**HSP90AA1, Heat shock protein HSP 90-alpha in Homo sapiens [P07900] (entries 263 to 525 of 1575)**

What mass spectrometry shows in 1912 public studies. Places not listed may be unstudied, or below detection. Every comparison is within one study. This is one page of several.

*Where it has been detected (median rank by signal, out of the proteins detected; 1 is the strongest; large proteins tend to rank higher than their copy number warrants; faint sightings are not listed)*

AsPC-1 cells: no. 28 of 4000 (3 studies, 28 to 43)
ovarian tumor: no. 38 of 7300 (3 studies, 24 to 68)
ME-1 cells: no. 34 of 5800 (1 study)
MO3.13 cells: no. 20 of 2000 (3 studies, 8 to 68)
Huh7 cells: no. 36 of 6500 (14 studies, middle half 22 to 88)
A549 cells (Homo sapiens with Human adenovirus C serotype 5): no. 34 of 5600 (1 study)
SET-2 cells: no. 35 of 5900 (1 study)
HCC1937 cells: no. 29 of 4100 (1 study)
OCI-AML3 cells: no. 30 of 4300 (3 studies, 28 to 44)
colorectal cancer organoids: no. 31 of 4600 (4 studies, 19 to 60)
Patu-T cells: no. 24 of 2800 (1 study)
lung microvascular endothelial cells: no. 31 of 4600 (1 study)
SeAx cells: no. 27 of 3500 (1 study)
H4 neuroglioma cells: no. 27 of 3500 (1 study)
mobilized peripheral blood CD34+ cells: no. 42 of 8300 (1 study)
SiHa cells (Homo sapiens with Human papillomavirus type 16): no. 29 of 3900 (1 study)
HMC3 cells: no. 42 of 8200 (1 study)
MDA-MB-468 cells: no. 36 of 6200 (4 studies, 29 to 50)
pluripotent stem cells: no. 35 of 5600 (1 study)
KM12L4a cells: no. 35 of 5600 (1 study)
HCC827 cells: no. 32 of 4500 (2 studies, 19 to 44)
iPSC-derived dopaminergic neurons: no. 44 of 8800 (1 study)
293T cells (Homo sapiens with Severe acute respiratory syndrome coronavirus 2): no. 41 of 7600 (1 study)
IMR-90 cells: no. 41 of 7500 (1 study)
DU145 cells: no. 38 of 6200 (2 studies, 35 to 40)
GSC456 glioblastoma stem cells: no. 40 of 7000 (1 study)
Mono-Mac-6 cells: no. 37 of 6000 (1 study)
Hs 766T cells: no. 25 of 2700 (1 study)
pancreatic cancer cells: no. 38 of 6300 (3 studies, 24 to 230)
NCI-H838 cells: no. 27 of 3100 (1 study)
SW48 cells: no. 28 of 3400 (1 study)
stem cell-derived cerebral organoids: no. 36 of 5600 (1 study)
NB4 cells: no. 34 of 4900 (2 studies)
induced pluripotent stem cells: no. 40 of 7000 (20 studies, middle half 25 to 46)
low-grade serous ovarian carcinoma cell lines: no. 36 of 5500 (1 study)
neurons: no. 37 of 5800 (1 study)
H292 cells: no. 20 of 1700 (1 study)
hippocampus: no. 32 of 4100 (4 studies, 24 to 51)
pancreatic neuroendocrine neoplasm: no. 41 of 7000 (1 study)
metastatic pancreatic ductal adenocarcinoma tumor: no. 41 of 7000 (1 study)
internal thoracic artery endothelial cells: no. 27 of 3000 (1 study)
Mast97 cells: no. 46 of 8700 (1 study)
GP2d cells: no. 39 of 6200 (1 study)
MUTZ-3 cells: no. 32 of 4200 (1 study)
OKF6/TERT1 cells: no. 32 of 4100 (1 study)
retinal pigment epithelium: no. 42 of 7100 (1 study)
293T cells: no. 36 of 5400 (2 studies, 28 to 45)
U2OS cells: no. 36 of 5200 (18 studies, middle half 32 to 140)
PL-21 cells: no. 38 of 5700 (1 study)
MAST109 cells: no. 47 of 8700 (1 study)
LNCaP cells: no. 36 of 5000 (8 studies, middle half 10 to 92)
Caco-2 cells: no. 34 of 4500 (7 studies, 10 to 120)
keratinocytes: no. 32 of 4000 (5 studies, 21 to 58)
PLB-985 cells: no. 39 of 5900 (1 study)
LM3 cells: no. 37 of 5300 (1 study)
N/TERT keratinocytes: no. 35 of 4700 (1 study)
MDA-MB-231 cells: no. 33 of 4200 (39 studies, middle half 16 to 56)
T24 cells: no. 28 of 3000 (3 studies, 5 to 360)
NBL-S cells: no. 32 of 3900 (1 study)
umbilical vein endothelial cells: no. 33 of 4100 (6 studies, 7 to 110)
HL-60 cells: no. 35 of 4600 (6 studies, 6 to 120)
maternal-fetal contact region: no. 18 of 1200 (1 study)
HUVEC-CS cells: no. 40 of 5900 (1 study)
HaCaT cells: no. 25 of 2300 (10 studies, middle half 22 to 35)
induced neurons: no. 40 of 5900 (5 studies, 12 to 45)
T cells: no. 32 of 3700 (7 studies, 9 to 54)
ocular surface: no. 21 of 1600 (1 study)
BPH1 cells: no. 21 of 1600 (1 study)
OCI-AML2 cells: no. 38 of 5200 (2 studies, 32 to 45)
mammary epithelial and breast cancer cell lines: no. 35 of 4300 (1 study)
OCI-AML5 cells: no. 41 of 5900 (1 study)
KCNR cells: no. 50 of 8700 (1 study)
medulloblastoma: no. 47 of 7700 (2 studies, 35 to 59)
SIG-M5 cells: no. 41 of 5800 (1 study)
CD34+ hematopoietic stem/progenitor cells: no. 45 of 7000 (1 study)
hTERT-BJ-5ta fibroblasts: no. 26 of 2300 (1 study)
BJ fibroblasts: no. 27 of 2500 (1 study)
cultured adipocytes: no. 42 of 6000 (1 study)
SK-MEL-28 cells: no. 46 of 7000 (2 studies, 41 to 50)
HT-1080 cells: no. 39 of 5000 (5 studies, 15 to 44)
cortical plate: no. 28 of 2600 (1 study)
SCC61 cells: no. 32 of 3300 (1 study)
Huh7 cells (Homo sapiens with Zika virus): no. 24 of 1800 (1 study)
bone marrow stromal cells: no. 30 of 2800 (2 studies, 25 to 35)
A549 cells (Homo sapiens with Influenza A virus): no. 48 of 7100 (4 studies, 12 to 73)
SNU-423 cells: no. 46 of 6600 (1 study)
double-positive cells: no. 43 of 5800 (1 study)
sperm: no. 29 of 2600 (9 studies, middle half 13 to 43)
lung airway cells: no. 22 of 1500 (1 study)
MV4-11 cells: no. 46 of 6300 (6 studies, 23 to 150)
HLE-B3 cells: no. 39 of 4600 (1 study)
hepatic stellate cells: no. 46 of 6400 (1 study)
SK-OV-3 cells: no. 38 of 4400 (4 studies, 8 to 68)
Ewing sarcoma xenograft tumors (Homo sapiens with Mus musculus): no. 43 of 5600 (1 study)
trophoblast stem cells: no. 38 of 4400 (1 study)
microglia: no. 49 of 7200 (1 study)
tumor-associated macrophages: no. 40 of 4700 (2 studies, 20 to 59)
placenta barrier model: no. 49 of 7000 (1 study)
triple-negative breast cancer cells: no. 28 of 2300 (1 study)
SGBS preadipocytes: no. 30 of 2600 (1 study)
WM239A cells: no. 50 of 7200 (1 study)
neural progenitor cells: no. 45 of 5700 (5 studies, 3 to 59)
paraganglioma: no. 35 of 3500 (1 study)
Caco-2 cells (Homo sapiens with Severe acute respiratory syndrome coronavirus 2): no. 42 of 5100 (4 studies, 27 to 50)
U-87 MG cells: no. 43 of 5200 (4 studies, 18 to 64)
colorectal tumor: no. 38 of 4000 (5 studies, 11 to 120)
BEAS-2B cells: no. 30 of 2500 (3 studies, 26 to 83)
QBI-293 cells: no. 50 of 7000 (1 study)
embryoid bodies: no. 51 of 7200 (1 study)
U-937 cells: no. 42 of 4900 (7 studies, 16 to 100)
THP-1 cells: no. 40 of 4400 (18 studies, middle half 34 to 47)
NB1 cells: no. 55 of 8300 (2 studies, 36 to 74)
temporal lobe: no. 37 of 3800 (1 study)
hTERT RPE-1 cells: no. 51 of 7100 (3 studies, 16 to 92)
Hep3B2.1-7 cells: no. 49 of 6600 (1 study)
A431 cells: no. 48 of 6200 (4 studies, 14 to 54)
iPSC-derived neuronal cells: no. 53 of 7600 (1 study)
limbal epithelial stem cells: no. 39 of 4100 (1 study)
thymus: no. 34 of 3100 (1 study)
THP-1 cells (Homo sapiens with Mycobacterium marinum): no. 34 of 3100 (1 study)
fibroblasts (Homo sapiens with Human betaherpesvirus 5): no. 51 of 6900 (1 study)
H460 cells: no. 42 of 4800 (2 studies, 9 to 76)
mature monocyte-derived dendritic cells: no. 38 of 3800 (1 study)
SU.86.86 cells: no. 55 of 7900 (1 study)
RD cells: no. 54 of 7700 (2 studies, 53 to 56)
stem cell-derived cardiomyocyte aggregates: no. 39 of 4000 (1 study)
frontal cortex: no. 37 of 3500 (6 studies, 12 to 88)
monocyte-derived mature dendritic cells (Homo sapiens with Human alphaherpesvirus 2): no. 39 of 3900 (1 study)
ovarian clear cell carcinoma cells: no. 49 of 6100 (1 study)
NT2 cells: no. 49 of 6100 (2 studies, 29 to 69)
SNU-C5 cells (Homo sapiens with Escherichia coli): no. 60 of 9100 (1 study)
CD3+ T cells: no. 35 of 3100 (1 study)
mature monocyte-derived dendritic cells (Homo sapiens with human herpesvirus 2): no. 39 of 3800 (1 study)
ascending colon: no. 30 of 2300 (1 study)
ES-2 cells: no. 44 of 4800 (1 study)
astrocytes: no. 40 of 4000 (3 studies, 22 to 110)
C1R cells: no. 30 of 2200 (1 study)
HepAD38 cells: no. 42 of 4400 (1 study)
mature monocyte-derived dendritic cells (Homo sapiens with human herpesvirus 1): no. 39 of 3800 (1 study)
HFFF2 cells: no. 52 of 6700 (1 study)
H1975 cells: no. 35 of 3000 (1 study)
cervical squamous cell carcinoma cells: no. 51 of 6300 (1 study)
iPSC-derived cardiac cells: no. 53 of 6800 (1 study)
Calu-3 cells (Homo sapiens with Severe acute respiratory syndrome coronavirus 2): no. 56 of 7400 (4 studies, 20 to 66)
cerebral organoids: no. 49 of 5700 (8 studies, middle half 21 to 54)
ventricular zone: no. 33 of 2600 (1 study)
MCF10A cells: no. 38 of 3400 (11 studies, middle half 30 to 60)
bronchial epithelial cells (Homo sapiens with Severe acute respiratory syndrome-related coronavirus): no. 48 of 5400 (1 study)
NLF cells: no. 39 of 3600 (1 study)
bone marrow: no. 40 of 3800 (2 studies, 8 to 73)
HepG2 cells: no. 50 of 5800 (21 studies, middle half 22 to 86)
enteroids: no. 52 of 6300 (1 study)
SW1990 cells: no. 55 of 7000 (1 study)
skeletal muscle organoids: no. 20 of 920 (1 study)
CaOV3 cells: no. 47 of 5000 (1 study)
cortical neurons: no. 31 of 2200 (1 study)
CD8+ T cells: no. 32 of 2400 (4 studies, 21 to 67)
bronchial epithelial cells (Homo sapiens with Severe acute respiratory syndrome coronavirus 2): no. 49 of 5400 (1 study)
differentiated neurons: no. 38 of 3200 (1 study)
naive B cells: no. 38 of 3300 (2 studies, 25 to 52)
SKM-1 cells: no. 52 of 6000 (1 study)
CD34+ bone marrow cells: no. 43 of 4100 (1 study)
endothelial cells: no. 35 of 2700 (2 studies, 31 to 39)
Huh7 cells (Homo sapiens with Dengue virus): no. 29 of 1800 (1 study)
high-grade glioma: no. 40 of 3500 (2 studies, 31 to 49)
IGROV1 cells: no. 49 of 5200 (1 study)
451Lu cells: no. 43 of 4000 (1 study)
SNU-C5 cells: no. 61 of 8000 (1 study)
HD-MB03 cells: no. 45 of 4300 (2 studies, 41 to 49)
Huh7 cells (Homo sapiens with Poliovirus): no. 29 of 1800 (1 study)
bone marrow leukemic blasts: no. 32 of 2200 (1 study)
sensorimotor cortex: no. 39 of 3200 (1 study)
monocyte-derived mature dendritic cells (Homo sapiens with Human alphaherpesvirus 1): no. 43 of 3900 (1 study)
prostate cancer cells: no. 46 of 4500 (4 studies, 16 to 920)
substantia nigra: no. 40 of 3200 (4 studies, 21 to 53)
SK-BR-3 cells: no. 52 of 5600 (3 studies, 30 to 66)
OMM2.3 cells: no. 40 of 3300 (1 study)
AMO-1 cells: no. 44 of 3900 (2 studies, 13 to 75)
RERF-LC-KJ cells: no. 40 of 3300 (1 study)
teratoma: no. 41 of 3400 (1 study)
MRC-5 cells (Homo sapiens with Simian adenovirus Y25 with Severe acute respiratory syndrome coronavirus 2): no. 54 of 5900 (1 study)
HFF-1 cells (Homo sapiens with Human betaherpesvirus 5): no. 50 of 5100 (1 study)
kidney tubulointerstitium: no. 58 of 6800 (1 study)
monocyte-derived mature dendritic cells: no. 44 of 3900 (1 study)
activated CD4+ T cells: no. 42 of 3400 (1 study)
SUM159PT cells: no. 54 of 5600 (6 studies, 21 to 77)
luminal progenitor cells: no. 55 of 5800 (1 study)
cultured breast cell line: no. 60 of 6900 (1 study)
neural stem cells: no. 66 of 8400 (2 studies, 33 to 99)
naive T cells: no. 53 of 5400 (1 study)
TT cells: no. 65 of 8100 (1 study)
proximal tubular epithelial cells: no. 58 of 6400 (1 study)
occipital cortex: no. 45 of 3800 (1 study)
JHOC-5 cells: no. 60 of 6900 (2 studies, 42 to 79)
brain microvascular endothelial cells: no. 51 of 4900 (5 studies, 36 to 68)
UMRC-2 cells: no. 36 of 2400 (1 study)
iPSC-derived neural cells: no. 67 of 8300 (1 study)
medulloblastoma tumor: no. 67 of 8300 (1 study)
786-O cells: no. 24 of 1100 (2 studies, 19 to 30)
stem cell-derived islets: no. 51 of 4700 (1 study)
OCI cells: no. 40 of 2900 (1 study)
HSMM-C3 cells: no. 48 of 4100 (1 study)
glioblastoma stem cells: no. 40 of 2900 (2 studies, 17 to 64)
iPSC-derived neurons: no. 62 of 6800 (6 studies, 13 to 110)
pancreatic duct-like organoids: no. 54 of 5200 (2 studies, 46 to 62)
colon goblet cells: no. 62 of 6800 (1 study)
middle temporal gyrus: no. 43 of 3200 (1 study)
iPSC-derived midbrain dopaminergic neurons: no. 62 of 6800 (2 studies, 35 to 90)
transplanted colon organoids: no. 52 of 4700 (1 study)
Huh1 cells: no. 58 of 5900 (2 studies, 14 to 100)
cancer cell lines: no. 64 of 6900 (2 studies, 54 to 74)
Hs 578T cells: no. 58 of 5600 (2 studies, 7 to 110)
MD55A3 cells: no. 68 of 7700 (1 study)
HGEK-16 gingival keratinocytes (Homo sapiens with Aggregatibacter aphrophilus with Aggregatibacter actinomycetemcomitans): no. 45 of 3300 (1 study)
KGN cells: no. 50 of 4100 (3 studies, 30 to 67)
cerebral cortex: no. 54 of 4600 (6 studies, 44 to 80)
iPSC-derived podocytes: no. 46 of 3400 (1 study)
breast tumor: no. 45 of 3200 (9 studies, middle half 40 to 80)
iPSC-derived astrocytes (Homo sapiens with JC polyomavirus): no. 69 of 7600 (1 study)
A549-hACE2 cells (Homo sapiens with Severe acute respiratory syndrome coronavirus 2): no. 65 of 6700 (1 study)
memory T cells: no. 59 of 5500 (1 study)
olfactory neuroepithelial cells: no. 43 of 2900 (1 study)
OPM-2 cells: no. 72 of 8100 (1 study)
fibroblasts: no. 60 of 5700 (6 studies, 20 to 120)
ChiPS4 cells: no. 50 of 3900 (1 study)
LP-1 cells: no. 73 of 8100 (1 study)
SK-HEP-1 cells: no. 49 of 3600 (1 study)
SF188 cells: no. 43 of 2800 (1 study)
iPSC-derived cardiomyocyte differentiation culture: no. 54 of 4400 (1 study)
CD4+CCR6+ T cells: no. 58 of 5000 (1 study)
MOLM-13 cells: no. 58 of 4800 (4 studies, 38 to 130)
LUHMES cells: no. 57 of 4700 (2 studies, 5 to 110)
anus: no. 42 of 2600 (1 study)
EBC-1 cells: no. 59 of 5000 (2 studies, 51 to 67)
ARPE-19 cells: no. 68 of 6600 (2 studies, 65 to 71)
acute myeloid leukemia cells: no. 55 of 4300 (1 study)
A549-hACE2 cells: no. 69 of 6700 (1 study)
conventional CD4+ T cells: no. 46 of 3000 (1 study)
olfactory bulb: no. 46 of 3000 (2 studies, 27 to 66)
regulatory T cells: no. 47 of 3100 (1 study)
Huh7 cells (Homo sapiens with MERS coronavirus): no. 70 of 6900 (1 study)
RPE1 cells: no. 46 of 3000 (6 studies, 18 to 67)
KMS-34 cells: no. 58 of 4700 (1 study)
bronchial epithelial cells: no. 52 of 3600 (2 studies, 43 to 61)
HMEC-1 cells: no. 50 of 3300 (1 study)
HFF-1 cells: no. 60 of 4700 (4 studies, 43 to 74)
parietal cortex: no. 53 of 3700 (1 study)
1BR3-hTERT cells: no. 75 of 7400 (1 study)
tumor: no. 69 of 6200 (1 study)
HT-29 cells: no. 74 of 7100 (6 studies, 12 to 520)
kidney tubular epithelial cells: no. 84 of 9200 (1 study)
PANC-1 cells: no. 64 of 5300 (9 studies, middle half 34 to 110)
SK-MEL-239 cells: no. 60 of 4700 (1 study)
reticulocytes: no. 30 of 1200 (1 study)
hCMEC/D3 cells: no. 66 of 5500 (2 studies, 61 to 70)
K029A cells: no. 72 of 6600 (1 study)
iPSC-derived cardioids: no. 60 of 4600 (1 study)
dentate gyrus: no. 62 of 4900 (1 study)
neural stem cell spheroids: no. 46 of 2600 (1 study)
kidney organoids: no. 56 of 3800 (2 studies, 31 to 80)
MCF7-TR cells: no. 32 of 1300 (1 study)
OCI-Ly1 cells: no. 80 of 7900 (1 study)
Huh7 cells (Homo sapiens with Severe acute respiratory syndrome coronavirus 2): no. 69 of 5900 (2 studies, 17 to 120)